Title: Pseudomonas putida Long-chain-fatty-acid--CoA ligase (fadD-I)

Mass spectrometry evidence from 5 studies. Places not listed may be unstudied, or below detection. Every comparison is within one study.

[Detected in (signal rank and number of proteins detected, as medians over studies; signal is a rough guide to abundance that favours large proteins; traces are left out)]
cultured cells | #600 of 2600 (5 studies, 550 to 1200)

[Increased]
CRISPRi PP_0368+PP_0751+PP_0812 vs control strain [Pseudomonas putida KT2440 CRISPRi strains engineered for isoprenol production]: 2.2-fold (n=3)
CRISPRi PP_0368+PP_0751+PP_0813 vs control strain [Pseudomonas putida KT2440 CRISPRi strains engineered for isoprenol production]: 2.3-fold (n=3)
CRISPRi PP_0368+PP_0751+PP_4189 vs control strain [Pseudomonas putida KT2440 CRISPRi strains engineered for isoprenol production]: 2.3-fold (n=3)
CRISPRi PP_0368+PP_0812+PP_0814 vs control strain [Pseudomonas putida KT2440 CRISPRi strains engineered for isoprenol production]: 2.3-fold (n=3); this study has 2 more such comparisons